Bos taurus HEXIM1 (Protein HEXIM1)

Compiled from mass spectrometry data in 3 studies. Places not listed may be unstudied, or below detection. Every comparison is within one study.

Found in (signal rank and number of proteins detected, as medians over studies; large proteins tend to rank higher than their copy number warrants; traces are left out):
- testis | rank 800 of 4400 (1 study)
- granulosa cells | rank 2200 of 4100 (1 study)
- arcuate nucleus | rank 2300 of 4300 (1 study)